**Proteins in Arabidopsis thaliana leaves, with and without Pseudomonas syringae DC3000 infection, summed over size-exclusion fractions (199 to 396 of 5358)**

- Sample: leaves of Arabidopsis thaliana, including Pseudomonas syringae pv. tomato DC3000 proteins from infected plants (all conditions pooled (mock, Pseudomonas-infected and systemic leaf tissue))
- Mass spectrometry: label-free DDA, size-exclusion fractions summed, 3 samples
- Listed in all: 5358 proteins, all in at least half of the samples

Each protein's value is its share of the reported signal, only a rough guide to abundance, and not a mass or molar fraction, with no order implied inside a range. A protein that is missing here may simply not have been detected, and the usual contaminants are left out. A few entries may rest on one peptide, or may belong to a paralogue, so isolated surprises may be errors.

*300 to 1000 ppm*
- AAE3, Oxalate--CoA ligase [Q9SMT7]
- ACLB-1, ATP-citrate synthase beta chain protein 1 [Q9C522]
- ACO3, Aconitate hydratase 3, mitochondrial [Q9SIB9]
- ACR11, ACT domain-containing protein ACR11 [Q9FZ47]
- ADF3, Actin-depolymerizing factor 3 [Q9ZSK4]
- ADH2, Alcohol dehydrogenase class-3 [Q96533]
- AED3, Aspartyl protease AED3 [O04496]
- AIG2B, Protein AIG2 B [Q9MBH2]
- ALAAT1, Alanine aminotransferase 1, mitochondrial [F4I7I0]
- ALATS, Alanine--tRNA ligase [P36428]
- ALDH11A3, NADP-dependent glyceraldehyde-3-phosphate dehydrogenase [Q1WIQ6]
- ALDH2B4, Aldehyde dehydrogenase family 2 member B4, mitochondrial [Q9SU63]
- ALDH2C4, Aldehyde dehydrogenase family 2 member C4 [Q56YU0]
- APM1, Aminopeptidase M1 [Q8VZH2]
- ARP1, Large ribosomal subunit protein uL3z [P17094]
- ASN2, Asparagine synthetase [glutamine-hydrolyzing] 2 [Q9LV77]
- ASP1, Aspartate aminotransferase, mitochondrial [P46643]
- ASP2, Aspartate aminotransferase, cytoplasmic isozyme 1 [P46645]
- At1g04420, NAD(P)-linked oxidoreductase superfamily protein [Q8VZ23]
- At1g09310, T31J12.3 protein [Q9ZPZ4]
- At1g09620, Leucine--tRNA ligase, cytoplasmic [F4I116]
- At1g14810, aspartate-semialdehyde dehydrogenase [Q8VYI4]
- At1g16080, Nuclear protein [Q9S9M7]
- At1g23190, Probable phosphoglucomutase, cytoplasmic 1 [O49299]
- At1g24360, 3-oxoacyl-[acyl-carrier-protein] reductase, chloroplastic [P33207]
- At1g29880, Glycine--tRNA ligase, mitochondrial 1 [O23627]
- At1g33590, Leucine-rich repeat (LRR) family protein [F4HR88]
- At1g60710, Probable aldo-keto reductase 4 [Q93ZN2]
- At1g67280, Probable lactoylglutathione lyase, chloroplastic [Q8W593]
- At2g20420, Succinate--CoA ligase [ADP-forming] subunit beta, mitochondrial [O82662]
- At2g33210, Chaperonin CPN60-like 1, mitochondrial [Q8L7B5]
- At2g35410, Putative chloroplast RNA binding protein [O82299]
- At2g44050, 6,7-dimethyl-8-ribityllumazine synthase, chloroplastic [O80575]
- At3g24170, Glutathione reductase, cytosolic [P48641]
- At3g26450, Major latex protein, putative [Q9LIN0]
- At3g47520, Malate dehydrogenase, chloroplastic [Q9SN86]
- At3g52990, Pyruvate kinase [Q94KE3]
- At3g58140, Phenylalanine--tRNA ligase, chloroplastic/mitochondrial [Q94K73]
- At4g10320, Isoleucine--tRNA ligase, cytoplasmic [F4JLM5]
- At4g18440, Adenylosuccinate lyase [Q8RY94]
- At4g24830, Argininosuccinate synthase, chloroplastic [Q9SZX3]
- At4g34450, Coatomer subunit gamma [Q0WW26]
- At5g13980, Probable alpha-mannosidase At5g13980 [Q8LPJ3]
- At5g24490, 30S ribosomal protein [Q94K97]
- At5g28840, GDP-mannose 3,5-epimerase [Q93VR3]
- At5g47190, Large ribosomal subunit protein bL19cy [Q8RXX5]
- At5g66530, glucose-6-phosphate 1-epimerase [A0A1P8BDF7]
- ATHA2-1, F17A17.37 protein [Q9SFB1]
- ATPC1, ATP synthase gamma chain 1, chloroplastic [Q01908]
- BCA4, Beta carbonic anhydrase 4 [Q94CE4]
- BGAL1, Beta-galactosidase 1 [Q9SCW1]
- BGLU18, Beta-D-glucopyranosyl abscisate beta-glucosidase [Q9SE50]
- BIG5, Brefeldin A-inhibited guanine nucleotide-exchange protein 5 [F4IXW2]
- BIP2, Heat shock 70 kDa protein BIP2 [Q39043]
- CAD9, Probable cinnamyl alcohol dehydrogenase 9 [P42734]
- CARB, Carbamoyl phosphate synthase arginine-specific large chain, chloroplastic [Q42601]
- CBBY, CBBY-like protein [Q94K71]
- CCT1, T-complex protein 1 subunit alpha [P28769]
- CCT2, T-complex protein 1 subunit beta [Q940P8]
- CCT4, T-complex protein 1 subunit delta [Q9LV21]
- CCT5, T-complex protein 1 subunit epsilon [O04450]
- CDSP32, Thioredoxin-like protein CDSP32, chloroplastic [Q9SGS4]
- CHLI1, Magnesium-chelatase subunit ChlI-1, chloroplastic [P16127]
- CLPB3, Chaperone protein ClpB3, chloroplastic [Q9LF37]
- CLPP4, ATP-dependent Clp protease proteolytic subunit 4, chloroplastic [Q94B60]
- CLPP5, ATP-dependent Clp protease proteolytic subunit 5, chloroplastic [Q9S834]
- CLPR3, ATP-dependent Clp protease proteolytic subunit-related protein 3, chloroplastic [Q8L770]
- CP33, RNA-binding protein CP33, chloroplastic [Q39061]
- CSD2, Superoxide dismutase [Cu-Zn] 2, chloroplastic [O78310]
- CYSC1, Bifunctional L-3-cyanoalanine synthase/cysteine synthase C1, mitochondrial [Q9S757]
- DAP, LL-diaminopimelate aminotransferase, chloroplastic [Q93ZN9]
- DGR2, Protein DUF642 L-GALACTONO-1,4-LACTONE-RESPONSIVE GENE 2 [Q94F20]
- DHAR3, Glutathione S-transferase DHAR3, chloroplastic [Q8LE52]
- DJ1A, Protein DJ-1 homolog A [Q9FPF0]
- DPE2, 4-alpha-glucanotransferase DPE2 [Q8RXD9]
- EMB2360, Glutathione reductase, chloroplastic [P42770]
- ENODL2, Early nodulin-like protein 2 [Q9T076]
- FBA3, Fructose-bisphosphate aldolase 3, chloroplastic [Q9ZU52]
- FNRL, F9L1.8 protein [Q9XI55]
- FUM1, Fumarate hydratase 1, mitochondrial [P93033]
- GAPC1, Glyceraldehyde-3-phosphate dehydrogenase GAPC1, cytosolic [P25858]
- GBPL3, Guanylate-binding family protein [F4KG14]
- GDH3, Glycine cleavage system H protein 3, mitochondrial [Q9LQL0]
- GDI2, Guanosine nucleotide diphosphate dissociation inhibitor 2 [O24653]
- GEP, Probable glutamyl endopeptidase, chloroplastic [Q8VZF3]
- GLDP2, Glycine dehydrogenase (decarboxylating) 2, mitochondrial [O80988]
- GRF10, 14-3-3-like protein GF14 epsilon [P48347]
- GRF2, 14-3-3-like protein GF14 omega [Q01525]
- GRF3, 14-3-3-like protein GF14 psi [P42644]
- GRF9, 14-3-3-like protein GF14 mu [Q96299]
- groEL, Chaperonin GroEL [Q87X14] from Pseudomonas syringae
- GSH1, Glutamate--cysteine ligase, chloroplastic [P46309]
- GSH2, Glutathione synthetase, chloroplastic [P46416]
- GSTF6, Glutathione S-transferase F6 [P42760]
- GSTU19, Glutathione S-transferase U19 [Q9ZRW8]
- GWD1, Alpha-glucan water dikinase 1, chloroplastic [Q9SAC6]
- HEMB1, Delta-aminolevulinic acid dehydratase 1, chloroplastic [Q9SFH9]
- HEME1, Uroporphyrinogen decarboxylase 1, chloroplastic [Q93ZB6]
- HEME2, Uroporphyrinogen decarboxylase 2, chloroplastic [O22886]
- HSP70-15, Heat shock 70 kDa protein 15 [F4HQD4]
- HSP70-3, Heat shock 70 kDa protein 3 [O65719]
- HSP70-7, Heat shock 70 kDa protein 7, chloroplastic [Q9LTX9]
- HSP90-5, Heat shock protein 90-5, chloroplastic [Q9SIF2]
- IMDH1, 3-isopropylmalate dehydrogenase 1, chloroplastic [Q9FMT1]
- KAS1, 3-oxoacyl-[acyl-carrier-protein] synthase I, chloroplastic [P52410]
- LFNR1, Ferredoxin--NADP reductase, leaf isozyme 1, chloroplastic [Q9FKW6]
- METK3, S-adenosylmethionine synthase 3 [Q9SJL8]
- MS2, 5-methyltetrahydropteroyltriglutamate--homocysteine methyltransferase 2 [Q9SRV5]
- MSD1, Superoxide dismutase [Mn] 1, mitochondrial [O81235]
- NDPK2, Nucleoside diphosphate kinase II, chloroplastic [O64903]
- NDPK3, Nucleoside diphosphate kinase III, chloroplastic/mitochondrial [O49203]
- NTRC, NADPH-dependent thioredoxin reductase 3 [O22229]
- OVA2, Isoleucine--tRNA ligase, chloroplastic/mitochondrial [Q8RXK8]
- PAA1, Proteasome subunit alpha type-6-A [O81146]
- PAC1, Proteasome subunit alpha type-4-A [O81148]
- PAD2, Proteasome subunit alpha type-7-B [O24616]
- PBC1, Proteasome subunit beta type-3-A [Q9XI05]
- PBE1, Proteasome subunit beta type-5-A [O23717]
- PBF1, Proteasome subunit beta type-1 [P42742]
- PBG1, Proteasome subunit beta type-4 [Q7DLR9]
- PDH2, Pyruvate dehydrogenase E1 component subunit beta-1, mitochondrial [Q38799]
- PDX11, Pyridoxal 5'-phosphate synthase subunit PDX1.1 [O80448]
- PER34, Peroxidase 34 [Q9SMU8]
- PGD3, 6-phosphogluconate dehydrogenase, decarboxylating 3, chloroplastic [Q9FFR3]
- PGI1, Glucose-6-phosphate isomerase 1, chloroplastic [Q8H103]
- PGIP2, Polygalacturonase inhibitor 2 [Q9M5J8]
- PHS1, Alpha-glucan phosphorylase 1 [Q9LIB2]
- PICC, Early endosome antigen [F4ISU2]
- PNP1, Polyribonucleotide nucleotidyltransferase 1, chloroplastic [Q8GZQ3]
- POP2, Gamma-aminobutyrate transaminase POP2, mitochondrial [Q94CE5]
- PORB, Protochlorophyllide reductase B, chloroplastic [P21218]
- PPA6, Soluble inorganic pyrophosphatase 6, chloroplastic [Q9LXC9]
- PPD1, PsbP domain-containing protein 1, chloroplastic [O23403]
- PPDK, Pyruvate, phosphate dikinase 1, chloroplastic [O23404]
- psaD1, Photosystem I reaction center subunit II-1, chloroplastic [Q9S7H1]
- PSBQ1, Oxygen-evolving enhancer protein 3-1, chloroplastic [Q9XFT3]
- PURA, Adenylosuccinate synthetase, chloroplastic [Q96529]
- RBG7, Glycine-rich RNA-binding protein 7 [Q03250]
- RD21A, Cysteine proteinase RD21A [P43297]
- RPE, Ribulose-5-phosphate-3-epimerase, chloroplastic [Q9SAU2]
- RPL10, Large ribosomal subunit protein uL10c [Q9FY50]
- RPL11, Large ribosomal subunit protein uL11c [Q9MAP3]
- RPL12C, Large ribosomal subunit protein bL12cx [P36212]
- rpl14, Large ribosomal subunit protein uL14c [P56792]
- rpl16, Large ribosomal subunit protein uL16c [P56793]
- RPL17, Large ribosomal subunit protein bL17c [Q9M385]
- RPL18, Large ribosomal subunit protein uL18c [Q9SX68]
- rpl20, Large ribosomal subunit protein bL20c [P56794]
- rpl23-A, Large ribosomal subunit protein uL23cz/uL23cy [P61845]
- RPL27, Large ribosomal subunit protein bL27c [Q9FLN4]
- RPL28, Large ribosomal subunit protein bL28c [O22795]
- RPL29, Large ribosomal subunit protein uL29c [Q9FJP3]
- RPL4A, Large ribosomal subunit protein uL4z [Q9SF40]
- RPN1A, 26S proteasome non-ATPase regulatory subunit 2 homolog A [Q9SIV2]
- RPN2A, 26S proteasome non-ATPase regulatory subunit 1 homolog A [O48844]
- rps11, Small ribosomal subunit protein uS11c [P56802]
- RPS11A, Small ribosomal subunit protein uS17z [P16181]
- rps12-A, Small ribosomal subunit protein uS12cz/uS12cy [P62126]
- RPS13, Small ribosomal subunit protein uS13c [P42732]
- RPS13B, Small ribosomal subunit protein uS15y [P59224]
- RPS17, Small ribosomal subunit protein uS17c [P16180]
- rps18, Small ribosomal subunit protein bS18c [P56807]
- RPS18A, Small ribosomal subunit protein uS13z/uS13y/uS13x [P34788]
- RPS20, Small ribosomal subunit protein bS20c [Q9ASV6]
- RPS2B, Small ribosomal subunit protein uS5y/uS5u/uS5v [Q93VB8]
- RPS3C, Small ribosomal subunit protein uS3x [Q9FJA6]
- RPS6B, Small ribosomal subunit protein eS6y [P51430]
- rps7-A, Small ribosomal subunit protein uS7cz/uS7cy [P61841]
- rps8, Small ribosomal subunit protein uS8c [P56801]
- RPS9B, Small ribosomal subunit protein uS4z [Q9LXG1]
- RPT1A, 26S proteasome regulatory subunit 7 homolog A [Q9SSB5]
- RPT2A, 26S proteasome regulatory subunit 4 homolog A [Q9SZD4]
- RPT3, 26S proteasome regulatory subunit 6B homolog [Q9SEI4]
- RPT4B, 26S proteasome regulatory subunit S10B homolog B [Q9MAK9]
- RPT5A, 26S proteasome regulatory subunit 6A homolog A [Q9SEI2]
- RPT6A, 26S proteasome regulatory subunit 8 homolog A [Q9C5U3]
- RRF, Ribosome-recycling factor, chloroplastic [Q9M1X0]
- SAHH2, Adenosylhomocysteinase 2 [Q9LK36]
- SBT1.4, Subtilisin-like protease SBT1.4 [Q9LVJ1]
- SCPL46, Serine carboxypeptidase-like 46 [Q8VY01]
- SDH, Sorbitol dehydrogenase [Q9FJ95]
- SFGH, S-formylglutathione hydrolase [Q8LAS8]
- SIR, Assimilatory sulfite reductase (ferredoxin), chloroplastic [Q9LZ66]
- SKS5, AT1G76160 protein [Q9SGR6]
- T12E18_90, AT3g54400/T12E18_90 [Q9M2U7]
- THF1, Protein THYLAKOID FORMATION 1, chloroplastic [Q9SKT0]
- TIG, Trigger factor-like protein TIG, Chloroplastic [Q8S9L5]
- TL17, Thylakoid lumenal 17.4 kDa protein, chloroplastic [P81760]
- TS1, Threonine synthase 1, chloroplastic [Q9S7B5]
- TSN2, Ribonuclease TUDOR 2 [Q9FLT0]
- TUBA3, Tubulin alpha-3 chain [Q56WH1]
- tuf, Elongation factor Tu [Q889X3] from Pseudomonas syringae
- UBA1, Ubiquitin-activating enzyme E1 1 [P93028]
- UGD2, UDP-glucose 6-dehydrogenase 2 [Q9LIA8]
- VHA-C, V-type proton ATPase subunit C [Q9SDS7]
- VHA-E1, V-type proton ATPase subunit E1 [Q39258]
- XYLA, Xylose isomerase [Q9FKK7]
- YchF1, Obg-like ATPase 1 [Q9SA73]